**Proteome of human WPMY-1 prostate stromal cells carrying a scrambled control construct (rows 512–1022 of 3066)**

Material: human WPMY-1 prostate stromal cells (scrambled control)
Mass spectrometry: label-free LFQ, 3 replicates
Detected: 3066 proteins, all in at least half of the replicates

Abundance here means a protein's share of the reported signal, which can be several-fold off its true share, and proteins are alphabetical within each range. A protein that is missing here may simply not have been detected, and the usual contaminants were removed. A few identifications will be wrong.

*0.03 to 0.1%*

| gene | protein name |
| --- | --- |
| ABCF1 | ATP-binding cassette sub-family F member 1 |
| ACSL4 | Long-chain-fatty-acid--CoA ligase 4 |
| ACTR1A | Alpha-centractin |
| ACTR2 | Actin-related protein 2 |
| ARPC1B | Actin-related protein 2/3 complex subunit 1B |
| ARPC2 | Actin-related protein 2/3 complex subunit 2 |
| C1QBP | Complement component 1 Q subcomponent-binding protein, mitochondrial |
| CNN3 | Calponin-3 |
| COTL1 | Coactosin-like protein |
| CTNNB1 | Catenin beta-1 |
| CYCS | Cytochrome c |
| DARS1 | Aspartate--tRNA ligase, cytoplasmic |
| DPYSL2 | Dihydropyrimidinase-related protein 2 |
| ECPAS | Proteasome adapter and scaffold protein ECM29 |
| EHD2 | EH domain-containing protein 2 |
| EIF2A | Eukaryotic translation initiation factor 2A |
| EIF3H | Eukaryotic translation initiation factor 3 subunit H |
| EIF3M | Eukaryotic translation initiation factor 3 subunit M |
| ESYT1 | Extended synaptotagmin-1 |
| ETF1 | Eukaryotic peptide chain release factor subunit 1 |
| FKBP10 | Peptidyl-prolyl cis-trans isomerase FKBP10 |
| GNB1 | Guanine nucleotide-binding protein G(I)/G(S)/G(T) subunit beta-1 |
| GOT1 | Aspartate aminotransferase, cytoplasmic |
| GSPT1 | Eukaryotic peptide chain release factor GTP-binding subunit ERF3A |
| GTF2I | General transcription factor II-I |
| HARS1 | Histidine--tRNA ligase, cytoplasmic |
| HMGB2 | High mobility group protein B2 |
| HSD17B10 | 3-hydroxyacyl-CoA dehydrogenase type-2 |
| KHDRBS1 | KH domain-containing, RNA-binding, signal transduction-associated protein 1 |
| MCM3 | DNA replication licensing factor MCM3 |
| MTPN | Myotrophin |
| NANS | N-acetylneuraminate-9-phosphate synthase |
| NAP1L4 | Nucleosome assembly protein 1-like 4 |
| NOP58 | Nucleolar protein 58 |
| NUDC | Nuclear migration protein nudC |
| NUMA1 | Nuclear mitotic apparatus protein 1 |
| P4HA2 | Prolyl 4-hydroxylase subunit alpha-2 |
| PCMT1 | Protein-L-isoaspartate(D-aspartate) O-methyltransferase |
| PDLIM7 | PDZ and LIM domain protein 7 |
| PGD | 6-phosphogluconate dehydrogenase, decarboxylating |
| PRDX4 | Peroxiredoxin-4 |
| PRPS2 | Ribose-phosphate pyrophosphokinase 2 |
| PSMC1 | 26S proteasome regulatory subunit 4 |
| QARS1 | Glutamine--tRNA ligase |
| RAB14 | Ras-related protein Rab-14 |
| RAC1/RAC2 | Ras-related C3 botulinum toxin substrate 1 |
| RDX | Radixin |
| RPL24 | Large ribosomal subunit protein eL24 |
| RPL35 | Large ribosomal subunit protein uL29 |
| RPS24 | Small ribosomal subunit protein eS24 |
| RSL1D1 | Ribosomal L1 domain-containing protein 1 |
| RTCB | RNA-splicing ligase RtcB homolog |
| SDHA | Succinate dehydrogenase [ubiquinone] flavoprotein subunit, mitochondrial |
| SEC23A | Protein transport protein Sec23A |
| SEC31A | Protein transport protein Sec31A |
| SLC3A2 | Amino acid transporter heavy chain SLC3A2 |
| SRSF2 | Serine/arginine-rich splicing factor 2 |
| SSBP1 | Single-stranded DNA-binding protein, mitochondrial |
| SUB1 | Activated RNA polymerase II transcriptional coactivator p15 |
| TMPO | Lamina-associated polypeptide 2, isoform alpha |
| TPR | Nucleoprotein TPR |
| UBE2N | Ubiquitin-conjugating enzyme E2 N |
| UQCRC2 | Cytochrome b-c1 complex subunit 2, mitochondrial |
| VAPA | Vesicle-associated membrane protein-associated protein A |

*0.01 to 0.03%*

| gene | name |
| --- | --- |
| ABCF2 | ATP-binding cassette sub-family F member 2 |
| ACADVL | Very long-chain specific acyl-CoA dehydrogenase, mitochondrial |
| ACAT1 | Acetyl-CoA acetyltransferase, mitochondrial |
| ACAT2 | Acetyl-CoA acetyltransferase, cytosolic |
| ACIN1 | Apoptotic chromatin condensation inducer in the nucleus |
| ACO2 | Aconitate hydratase, mitochondrial |
| ACOT7 | Cytosolic acyl coenzyme A thioester hydrolase |
| ACP1 | Low molecular weight phosphotyrosine protein phosphatase |
| ACTL6A | Actin-like protein 6A |
| ADAR | Double-stranded RNA-specific adenosine deaminase |
| ADH5 | Alcohol dehydrogenase class-3 |
| ADK | Adenosine kinase |
| ADSL | Adenylosuccinate lyase |
| AHSA1 | Activator of 90 kDa heat shock protein ATPase homolog 1 |
| AIFM1 | Apoptosis-inducing factor 1, mitochondrial |
| AIMP1 | Aminoacyl tRNA synthase complex-interacting multifunctional protein 1 |
| AK1 | Adenylate kinase isoenzyme 1 |
| AK2 | Adenylate kinase 2, mitochondrial |
| AKR1A1 | Aldo-keto reductase family 1 member A1 |
| ALCAM | CD166 antigen |
| ALDH1A3 | Retinaldehyde dehydrogenase 3 |
| ALDH1B1 | Aldehyde dehydrogenase X, mitochondrial |
| ALDH9A1 | 4-trimethylaminobutyraldehyde dehydrogenase |
| ANLN | Anillin |
| ANP32E | Acidic leucine-rich nuclear phosphoprotein 32 family member E |
| ANXA7 | Annexin A7 |
| AP2A1 | AP-2 complex subunit alpha-1 |
| AP2M1 | AP-2 complex subunit mu |
| API5 | Apoptosis inhibitor 5 |
| APRT | Adenine phosphoribosyltransferase |
| ARF1/ARF3 | ADP-ribosylation factor 1 |
| ARFGAP1 | ADP-ribosylation factor GTPase-activating protein 1 |
| ARHGAP1 | Rho GTPase-activating protein 1 |
| ARPC4 | Actin-related protein 2/3 complex subunit 4 |
| ASNS | Asparagine synthetase [glutamine-hydrolyzing] |
| ATAD3B | ATPase family AAA domain-containing protein 3B |
| ATL3 | Atlastin-3 |
| ATP1B3 | Sodium/potassium-transporting ATPase subunit beta-3 |
| ATP2B1 | Plasma membrane calcium-transporting ATPase 1 |
| ATP5PD | ATP synthase peripheral stalk subunit d, mitochondrial |
| ATP5PO | ATP synthase peripheral stalk subunit OSCP, mitochondrial |
| ATP6V1A | V-type proton ATPase catalytic subunit A |
| ATXN2L | Ataxin-2-like protein |
| BAG3 | BAG family molecular chaperone regulator 3 |
| BAG6 | Large proline-rich protein BAG6 |
| BANF1 | Barrier-to-autointegration factor |
| BCAS2 | Pre-mRNA-splicing factor SPF27 |
| BCCIP | BRCA2 and CDKN1A-interacting protein |
| BCLAF1 | Bcl-2-associated transcription factor 1 |
| BOP1 | Ribosome biogenesis protein BOP1 |
| BRIX1 | Ribosome biogenesis protein BRX1 homolog |
| BZW1 | eIF5-mimic protein 2 |
| CAPZA2 | F-actin-capping protein subunit alpha-2 |
| CAST | Calpastatin |
| CAV1 | Caveolin-1 |
| CBX5 | Chromobox protein homolog 5 |
| CCAR2 | Cell cycle and apoptosis regulator protein 2 |
| CCDC47 | PAT complex subunit CCDC47 |
| CD59 | CD59 glycoprotein |
| CDC42 | Cell division control protein 42 homolog |
| CDC5L | Cell division cycle 5-like protein |
| CDK4 | Cyclin-dependent kinase 4 |
| CHMP5 | Charged multivesicular body protein 5 |
| CLNS1A | Methylosome subunit pICln |
| CLUH | Clustered mitochondria protein homolog |
| CMPK1 | UMP-CMP kinase |
| CNDP2 | Cytosolic non-specific dipeptidase |
| COL1A2 | Collagen alpha-2(I) chain |
| COMT | Catechol O-methyltransferase |
| COPS3 | COP9 signalosome complex subunit 3 |
| COPS4 | COP9 signalosome complex subunit 4 |
| COPZ1 | Coatomer subunit zeta-1 |
| COX4I1 | Cytochrome c oxidase subunit 4 isoform 1, mitochondrial |
| CPNE1 | Copine-1 |
| CPSF6 | Cleavage and polyadenylation specificity factor subunit 6 |
| CRK | Adapter molecule crk |
| CSDE1 | Cold shock domain-containing protein E1 |
| CSNK2B | Casein kinase II subunit beta |
| CSRP1 | Cysteine and glycine-rich protein 1 |
| CSTB | Cystatin-B |
| CSTF2 | Cleavage stimulation factor subunit 2 |
| CTNND1 | Catenin delta-1 |
| CTPS1 | CTP synthase 1 |
| CTSB | Cathepsin B |
| CYB5R3 | NADH-cytochrome b5 reductase 3 |
| CYC1 | Cytochrome c1, heme protein, mitochondrial |
| DAZAP1 | DAZ-associated protein 1 |
| DBI | Acyl-CoA-binding protein |
| DBNL | Drebrin-like protein |
| DCTN1 | Dynactin subunit 1 |
| DCTN2 | Dynactin subunit 2 |
| DDX18 | ATP-dependent RNA helicase DDX18 |
| DDX19A | ATP-dependent RNA helicase DDX19A |
| DDX39A | ATP-dependent RNA helicase DDX39A |
| DDX46 | Probable ATP-dependent RNA helicase DDX46 |
| DDX6 | Probable ATP-dependent RNA helicase DDX6 |
| DEK | Protein DEK |
| DIAPH1 | Protein diaphanous homolog 1 |
| DKC1 | H/ACA ribonucleoprotein complex subunit DKC1 |
| DNAJA2 | DnaJ homolog subfamily A member 2 |
| DNAJC7 | DnaJ homolog subfamily C member 7 |
| DNAJC8 | DnaJ homolog subfamily C member 8 |
| DNAJC9 | DnaJ homolog subfamily C member 9 |
| DNM1L | Dynamin-1-like protein |
| DNM2 | Dynamin-2 |
| DNMT1 | DNA (cytosine-5)-methyltransferase 1 |
| DSTN | Destrin |
| DYNC1I2 | Cytoplasmic dynein 1 intermediate chain 2 |
| EDC4 | Enhancer of mRNA-decapping protein 4 |
| EDF1 | Endothelial differentiation-related factor 1 |
| EFHD2 | EF-hand domain-containing protein D2 |
| EGFR | Epidermal growth factor receptor |
| EIF1AX/EIF1AY | Eukaryotic translation initiation factor 1A, X-chromosomal |
| EIF2S2 | Eukaryotic translation initiation factor 2 subunit 2 |
| EIF3J | Eukaryotic translation initiation factor 3 subunit J |
| EIF3K | Eukaryotic translation initiation factor 3 subunit K |
| EIF4B | Eukaryotic translation initiation factor 4B |
| EIF5B | Eukaryotic translation initiation factor 5B |
| ELOB | Elongin-B |
| ELOC | Elongin-C |
| EMC1 | ER membrane protein complex subunit 1 |
| EMD | Emerin |
| EPB41L2 | Band 4.1-like protein 2 |
| ERP44 | Endoplasmic reticulum resident protein 44 |
| ESD | S-formylglutathione hydrolase |
| ETFA | Electron transfer flavoprotein subunit alpha, mitochondrial |
| ETFB | Electron transfer flavoprotein subunit beta |
| EWSR1 | RNA-binding protein EWS |
| EXOSC3 | Exosome complex component RRP40 |
| FAF2 | FAS-associated factor 2 |
| FAM120A | Constitutive coactivator of PPAR-gamma-like protein 1 |
| FARSA | Phenylalanine--tRNA ligase alpha subunit |
| FARSB | Phenylalanine--tRNA ligase beta subunit |
| FAU | Ubiquitin-like FUBI-ribosomal protein eS30 fusion protein |
| FDPS | Farnesyl pyrophosphate synthase |
| FERMT2 | Fermitin family homolog 2 |
| FKBP3 | Peptidyl-prolyl cis-trans isomerase FKBP3 |
| FN1 | Fibronectin |
| FUBP3 | Far upstream element-binding protein 3 |
| FXR1 | RNA-binding protein FXR1 |
| G3BP2 | Ras GTPase-activating protein-binding protein 2 |
| GBE1 | 1,4-alpha-glucan-branching enzyme |
| GDI1 | Rab GDP dissociation inhibitor alpha |
| GEMIN5 | Gem-associated protein 5 |
| GFPT2 | Glutamine--fructose-6-phosphate aminotransferase [isomerizing] 2 |
| GLS | Glutaminase kidney isoform, mitochondrial |
| GNB2 | Guanine nucleotide-binding protein G(I)/G(S)/G(T) subunit beta-2 |
| GNPDA1 | Glucosamine-6-phosphate deaminase 1 |
| GOT2 | Aspartate aminotransferase, mitochondrial |
| GPS1 | COP9 signalosome complex subunit 1 |
| GRB2 | Growth factor receptor-bound protein 2 |
| GRHPR | Glyoxylate reductase/hydroxypyruvate reductase |
| GRPEL1 | GrpE protein homolog 1, mitochondrial |
| GSS | Glutathione synthetase |
| GSTM3 | Glutathione S-transferase Mu 3 |
| H1-3 | Histone H1.3 |
| H2AC6/H2AC25/H2AC4 | Histone H2A type 1-C |
| HADHB | Trifunctional enzyme subunit beta, mitochondrial |
| HCFC1 | Host cell factor 1 |
| HDAC2 | Histone deacetylase 2 |
| HEATR1 | HEAT repeat-containing protein 1 |
| HM13 | Signal peptide peptidase |
| HMOX2 | Heme oxygenase 2 |
| HNRNPH2 | Heterogeneous nuclear ribonucleoprotein H2 |
| HNRNPUL1 | Heterogeneous nuclear ribonucleoprotein U-like protein 1 |
| HPRT1 | Hypoxanthine-guanine phosphoribosyltransferase |
| HSD17B4 | Peroxisomal multifunctional enzyme type 2 |
| HSPBP1 | Hsp70-binding protein 1 |
| HUWE1 | E3 ubiquitin-protein ligase HUWE1 |
| IGF2BP2 | Insulin-like growth factor 2 mRNA-binding protein 2 |
| IGF2R | Cation-independent mannose-6-phosphate receptor |
| ILK | Scaffold protein ILK |
| IPO4 | Importin-4 |
| ITGA5 | Integrin alpha-5 |
| JPT1 | Jupiter microtubule associated homolog 1 |
| JPT2 | Jupiter microtubule associated homolog 2 |
| KPNA6 | Importin subunit alpha-7 |
| LAMP1 | Lysosome-associated membrane glycoprotein 1 |
| LAP3 | Cytosol aminopeptidase |
| LARP1 | La-related protein 1 |
| LASP1 | LIM and SH3 domain protein 1 |
| LIMA1 | LIM domain and actin-binding protein 1 |
| LMAN2 | Vesicular integral-membrane protein VIP36 |
| LONP1 | Lon protease homolog, mitochondrial |
| LOX | Protein-lysine 6-oxidase |
| LTA4H | Leukotriene A-4 hydrolase |
| LUC7L2 | Putative RNA-binding protein Luc7-like 2 |
| MACF1 | Microtubule-actin cross-linking factor 1, isoforms 1/2/3/4/5 |
| MAGOHB | Protein mago nashi homolog 2 |
| MANF | Mesencephalic astrocyte-derived neurotrophic factor |
| MAP2K2 | Dual specificity mitogen-activated protein kinase kinase 2 |
| MAPK1 | Mitogen-activated protein kinase 1 |
| MARS1 | Methionine--tRNA ligase, cytoplasmic |
| MCM2 | DNA replication licensing factor MCM2 |
| MCM4 | DNA replication licensing factor MCM4 |
| MCM5 | DNA replication licensing factor MCM5 |
| MCM6 | DNA replication licensing factor MCM6 |
| MCM7 | DNA replication licensing factor MCM7 |
| MCMBP | Mini-chromosome maintenance complex-binding protein |
| MCTS1 | Malignant T-cell-amplified sequence 1 |
| METAP1 | Methionine aminopeptidase 1 |
| METAP2 | Methionine aminopeptidase 2 |
| MRPL12 | Large ribosomal subunit protein bL12m |
| MRTO4 | mRNA turnover protein 4 homolog |
| MSH2 | DNA mismatch repair protein Msh2 |
| MSH6 | DNA mismatch repair protein Msh6 |
| MT-CO2 | Cytochrome c oxidase subunit 2 |
| MTA2 | Metastasis-associated protein MTA2 |
| MTAP | S-methyl-5'-thioadenosine phosphorylase |
| MTCH2 | Mitochondrial carrier homolog 2 |
| MTREX | Exosome RNA helicase MTR4 |
| MVP | Major vault protein |
| MYBBP1A | Myb-binding protein 1A |
| MYDGF | Myeloid-derived growth factor |
| MYH14 | Myosin-14 |
| MYO1C | Unconventional myosin-Ic |
| NAPA | Alpha-soluble NSF attachment protein |
| NAT10 | RNA cytidine acetyltransferase |
| NCAPD2 | Condensin complex subunit 1 |
| NCAPH | Condensin complex subunit 2 |
| NCBP1 | Nuclear cap-binding protein subunit 1 |
| NDUFS1 | NADH-ubiquinone oxidoreductase 75 kDa subunit, mitochondrial |
| NME1 | Nucleoside diphosphate kinase A |
| NOLC1 | Nucleolar and coiled-body phosphoprotein 1 |
| NOMO2/NOMO3/NOMO1 | BOS complex subunit NOMO2 |
| NOP2 | 28S rRNA (cytosine(4447)-C(5))-methyltransferase |
| NPEPPS | Puromycin-sensitive aminopeptidase |
| NPLOC4 | Nuclear protein localization protein 4 homolog |
| NPM3 | Nucleoplasmin-3 |
| NSFL1C | NSFL1 cofactor p47 |
| NSUN2 | RNA cytosine C(5)-methyltransferase NSUN2 |
| NUDT21 | Cleavage and polyadenylation specificity factor subunit 5 |
| NUDT5 | ADP-sugar pyrophosphatase |
| NUP214 | Nuclear pore complex protein Nup214 |
| NUP93 | Nuclear pore complex protein Nup93 |
| OLA1 | Obg-like ATPase 1 |
| OTUB1 | Ubiquitin thioesterase OTUB1 |
| P3H1 | Prolyl 3-hydroxylase 1 |
| PACSIN2 | Protein kinase C and casein kinase substrate in neurons protein 2 |
| PAFAH1B1 | Platelet-activating factor acetylhydrolase IB subunit beta |
| PAFAH1B2 | Platelet-activating factor acetylhydrolase IB subunit alpha2 |
| PALLD | Palladin |
| PALM2AKAP2 | PALM2-AKAP2 fusion protein |
| PAPSS2 | Bifunctional 3'-phosphoadenosine 5'-phosphosulfate synthase 2 |
| PDAP1 | 28 kDa heat- and acid-stable phosphoprotein |
| PDCD11 | Protein RRP5 homolog |
| PDCD5 | Programmed cell death protein 5 |
| PDCD6 | Programmed cell death protein 6 |
| PDHB | Pyruvate dehydrogenase E1 component subunit beta, mitochondrial |
| PDLIM4 | PDZ and LIM domain protein 4 |
| PDLIM5 | PDZ and LIM domain protein 5 |
| PDS5A | Sister chromatid cohesion protein PDS5 homolog A |
| PES1 | Pescadillo homolog |
| PFDN2 | Prefoldin subunit 2 |
| PFDN5 | Prefoldin subunit 5 |
| PFN2 | Profilin-2 |
| PGLS | 6-phosphogluconolactonase |
| PGM1 | Phosphoglucomutase-1 |
| PGRMC1 | Membrane-associated progesterone receptor component 1 |
| PHPT1 | 14 kDa phosphohistidine phosphatase |
| PITPNB | Phosphatidylinositol transfer protein beta isoform |
| PITRM1 | Presequence protease, mitochondrial |
| PLAA | Phospholipase A-2-activating protein |
| PLOD1 | Procollagen-lysine,2-oxoglutarate 5-dioxygenase 1 |
| PLOD3 | Multifunctional procollagen lysine hydroxylase and glycosyltransferase LH3 |
| PLRG1 | Pleiotropic regulator 1 |
| PNP | Purine nucleoside phosphorylase |
| POFUT1 | GDP-fucose protein O-fucosyltransferase 1 |
| POLR2B | DNA-directed RNA polymerase II subunit RPB2 |
| POLR2H | DNA-directed RNA polymerases I, II, and III subunit RPABC3 |
| PPM1G | Protein phosphatase 1G |
| PPME1 | Protein phosphatase methylesterase 1 |
| PPP1CB | Serine/threonine-protein phosphatase PP1-beta catalytic subunit |
| PRDX5 | Peroxiredoxin-5, mitochondrial |
| PRKAR1A | cAMP-dependent protein kinase type I-alpha regulatory subunit |
| PRKAR2A | cAMP-dependent protein kinase type II-alpha regulatory subunit |
| PRMT1 | Protein arginine N-methyltransferase 1 |
| PRMT5 | Protein arginine N-methyltransferase 5 |
| PRPF4 | U4/U6 small nuclear ribonucleoprotein Prp4 |
| PRRC2C | Protein PRRC2C |
| PSIP1 | PC4 and SFRS1-interacting protein |
| PSMA2 | Proteasome subunit alpha type-2 |
| PSMA3 | Proteasome subunit alpha type-3 |
| PSMA4 | Proteasome subunit alpha type-4 |
| PSMA5 | Proteasome subunit alpha type-5 |
| PSMA6 | Proteasome subunit alpha type-6 |
| PSMB1 | Proteasome subunit beta type-1 |
| PSMB4 | Proteasome subunit beta type-4 |
| PSMB5 | Proteasome subunit beta type-5 |
| PSMB6 | Proteasome subunit beta type-6 |
| PSMB7 | Proteasome subunit beta type-7 |
| PSMC6 | 26S proteasome regulatory subunit 10B |
| PSMD12 | 26S proteasome non-ATPase regulatory subunit 12 |
| PSMD14 | 26S proteasome non-ATPase regulatory subunit 14 |
| PSMD4 | 26S proteasome non-ATPase regulatory subunit 4 |
| PSMD5 | 26S proteasome non-ATPase regulatory subunit 5 |
| PSMD6 | 26S proteasome non-ATPase regulatory subunit 6 |
| PSMD7 | 26S proteasome non-ATPase regulatory subunit 7 |
| PSME1 | Proteasome activator complex subunit 1 |
| PSME3 | Proteasome activator complex subunit 3 |
| PSMF1 | Proteasome inhibitor PI31 subunit |
| PTMA | Prothymosin alpha |
| PTPA | Serine/threonine-protein phosphatase 2A activator |
| PTPN1 | Tyrosine-protein phosphatase non-receptor type 1 |
| PTPN11 | Tyrosine-protein phosphatase non-receptor type 11 |
| PXN | Paxillin |
| PYGB | Glycogen phosphorylase, brain form |
| PYGL | Glycogen phosphorylase, liver form |
| RAB11B/RAB11A | Ras-related protein Rab-11B |
| RAB2A | Ras-related protein Rab-2A |
| RAB5C | Ras-related protein Rab-5C |
| RAB6A/RAB6B | Ras-related protein Rab-6A |
| RALA | Ras-related protein Ral-A |
| RALY | RNA-binding protein Raly |
| RANBP2 | E3 SUMO-protein ligase RanBP2 |
| RAP1A | Ras-related protein Rap-1A |
| RBM14 | RNA-binding protein 14 |
| RBM39 | RNA-binding protein 39 |
| RBM8A | RNA-binding protein 8A |
| RCC2 | Protein RCC2 |
| RECQL | ATP-dependent DNA helicase Q1 |
| RIC8A | Chaperone Ric-8A |
| RPA1 | Replication protein A 70 kDa DNA-binding subunit |
| RPL13A | Large ribosomal subunit protein uL13 |
| RPL15 | Large ribosomal subunit protein eL15 |
| RPL18 | Large ribosomal subunit protein eL18 |
| RPL19 | Large ribosomal subunit protein eL19 |
| RPL28 | Large ribosomal subunit protein eL28 |
| RPL32 | Large ribosomal subunit protein eL32 |
| RPL35A | Large ribosomal subunit protein eL33 |
| RPS23 | Small ribosomal subunit protein uS12 |
| RPS26 | Small ribosomal subunit protein eS26 |
| RPS27 | Small ribosomal subunit protein eS27 |
| RRM2 | Ribonucleoside-diphosphate reductase subunit M2 |
| RTRAF | RNA transcription, translation and transport factor protein |
| SAE1 | SUMO-activating enzyme subunit 1 |
| SAFB | Scaffold attachment factor B1 |
| SAMHD1 | Deoxynucleoside triphosphate triphosphohydrolase SAMHD1 |
| SARS1 | Serine--tRNA ligase, cytoplasmic |
| SART3 | Spliceosome associated factor 3, U4/U6 recycling protein |
| SBDS | Ribosome maturation protein SBDS |
| SCRN1 | Secernin-1 |
| SEC22B | Vesicle-trafficking protein SEC22b |
| SEC23B | Protein transport protein Sec23B |
| SEC24C | Protein transport protein Sec24C |
| SEPTIN11 | Septin-11 |
| SERPINB6 | Serpin B6 |
| SERPINE1 | Plasminogen activator inhibitor 1 |
| SF1 | Splicing factor 1 |
| SF3A3 | Splicing factor 3A subunit 3 |
| SFXN1 | Sideroflexin-1 |
| SGTA | Small glutamine-rich tetratricopeptide repeat-containing protein alpha |
| SH3BGRL3 | SH3 domain-binding glutamic acid-rich-like protein 3 |
| SH3GL1 | Endophilin-A2 |
| SKP1 | S-phase kinase-associated protein 1 |
| SLC1A5 | Neutral amino acid transporter B(0) |
| SLC25A11 | Mitochondrial 2-oxoglutarate/malate carrier protein |
| SMARCA5 | SWI/SNF-related matrix-associated actin-dependent regulator of chromatin subfamily A member 5 |
| SMC1A | Structural maintenance of chromosomes protein 1A |
| SMC3 | Structural maintenance of chromosomes protein 3 |
| SMC4 | Structural maintenance of chromosomes protein 4 |
| SMU1 | WD40 repeat-containing protein SMU1 |
| SNRNP70 | U1 small nuclear ribonucleoprotein 70 kDa |
| SNRPA | U1 small nuclear ribonucleoprotein A |
| SNRPA1 | U2 small nuclear ribonucleoprotein A' |
| SNRPD2 | Small nuclear ribonucleoprotein Sm D2 |
| SNRPE | Small nuclear ribonucleoprotein E |
| SNRPN/SNRPB | Small nuclear ribonucleoprotein-associated protein N |
| SNU13 | NHP2-like protein 1 |
| SNX3 | Sorting nexin-3 |
| SOD1 | Superoxide dismutase [Cu-Zn] |
| SOD2 | Superoxide dismutase [Mn], mitochondrial |
| SPARC | SPARC |
| SQSTM1 | Sequestosome-1 |
| SRM | Spermidine synthase |
| SRP68 | Signal recognition particle subunit SRP68 |
| SRP72 | Signal recognition particle subunit SRP72 |
| SRPRB | Signal recognition particle receptor subunit beta |
| SRRM2 | Serine/arginine repetitive matrix protein 2 |
| SRRT | Serrate RNA effector molecule homolog |
| SRSF6 | Serine/arginine-rich splicing factor 6 |
| SRSF7 | Serine/arginine-rich splicing factor 7 |
| SRSF9 | Serine/arginine-rich splicing factor 9 |
| SSR4 | Translocon-associated protein subunit delta |
| STAU1 | Double-stranded RNA-binding protein Staufen homolog 1 |
| STMN1 | Stathmin |
| SUGT1 | Protein SGT1 homolog |
| SURF4 | Surfeit locus protein 4 |
| TAF15 | TATA-binding protein-associated factor 2N |
| TARDBP | TAR DNA-binding protein 43 |
| TBCB | Tubulin-folding cofactor B |
| TBCD | Tubulin-specific chaperone D |
| TCOF1 | Treacle protein |
| TFAM | Transcription factor A, mitochondrial |
| TFG | Protein TFG |
| TGFBI | Transforming growth factor-beta-induced protein ig-h3 |
| THOP1 | Thimet oligopeptidase |
| THRAP3 | Thyroid hormone receptor-associated protein 3 |
| THY1 | Thy-1 membrane glycoprotein |
| TIAL1 | Nucleolysin TIAR |
| TK1 | Thymidine kinase, cytosolic |
| TMED10 | Transmembrane emp24 domain-containing protein 10 |
| TMED9 | Transmembrane emp24 domain-containing protein 9 |
| TMEM43 | Transmembrane protein 43 |
| TOMM34 | Mitochondrial import receptor subunit TOM34 |
| TOMM40 | Mitochondrial import receptor subunit TOM40 homolog |
| TOMM70 | Mitochondrial import receptor subunit TOM70 |
| TOP2A | DNA topoisomerase 2-alpha |
| TP53 | Cellular tumor antigen p53 |
| TPM1 | Tropomyosin alpha-1 chain |
| TPP2 | Tripeptidyl-peptidase 2 |
| TRA2B | Transformer-2 protein homolog beta |
| TTLL12 | Tubulin--tyrosine ligase-like protein 12 |
| TUBA1C | Tubulin alpha-1C chain |
| TUBB2A | Tubulin beta-2A chain |
| TUBB3 | Tubulin beta-3 chain |
| TWF1 | Twinfilin-1 |
| TWF2 | Twinfilin-2 |
| TXLNA | Alpha-taxilin |
| TXNL1 | Thioredoxin-like protein 1 |
| TXNRD1 | Thioredoxin reductase 1, cytoplasmic |
| U2AF1/U2AF1L4 | Splicing factor U2AF 35 kDa subunit |
| UBA2 | SUMO-activating enzyme subunit 2 |
| UBA6 | Ubiquitin-like modifier-activating enzyme 6 |
| UBE2C | Ubiquitin-conjugating enzyme E2 C |
| UBE2D2/UBE2D3 | Ubiquitin-conjugating enzyme E2 D2 |
| UBE2I | SUMO-conjugating enzyme UBC9 |
| UBE2K | Ubiquitin-conjugating enzyme E2 K |
| UBE2L3 | Ubiquitin-conjugating enzyme E2 L3 |
| UBR4 | E3 ubiquitin-protein ligase UBR4 |
| UFM1 | Ubiquitin-fold modifier 1 |
| UGGT1 | UDP-glucose:glycoprotein glucosyltransferase 1 |
| UGP2 | UTP--glucose-1-phosphate uridylyltransferase |
| UMPS | Uridine 5'-monophosphate synthase |
| USO1 | General vesicular transport factor p115 |
| USP10 | Ubiquitin carboxyl-terminal hydrolase 10 |
| USP5 | Ubiquitin carboxyl-terminal hydrolase 5 |
| USP7 | Ubiquitin carboxyl-terminal hydrolase 7 |
| VASP | Vasodilator-stimulated phosphoprotein |
| VAT1 | Synaptic vesicle membrane protein VAT-1 homolog |
| VDAC3 | Non-selective voltage-gated ion channel VDAC3 |
| VPS35 | Vacuolar protein sorting-associated protein 35 |
| WDR43 | WD repeat-containing protein 43 |
| XRN2 | 5'-3' exoribonuclease 2 |
| YAP1 | Transcriptional coactivator YAP1 |
| YBX3 | Y-box-binding protein 3 |
| ZNF326 | DBIRD complex subunit ZNF326 |